# Saccharomyces cerevisiae Ribonuclease H2 subunit C (RNH203)

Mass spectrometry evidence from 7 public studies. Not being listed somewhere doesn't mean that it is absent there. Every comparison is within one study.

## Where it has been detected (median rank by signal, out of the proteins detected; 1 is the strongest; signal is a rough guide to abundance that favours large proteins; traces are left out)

• cultured cells: rank 2200 of 4000 (6 studies, 1000 to 2700)

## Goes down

• tunicamycin (4 h) vs untreated, in wild-type Saccharomyces cerevisiae cells grown in SCD medium: quantified only in WT untreated (n=4)
• tunicamycin (4 h) vs untreated, in rpn4 deletion cells, in wild-type Saccharomyces cerevisiae cells grown in SCD medium: 1.6× (n=4)
• 2 h glycerol at 37°C vs glucose, wild type, in Saccharomyces cerevisiae BY4741 cells: 2× (n=4)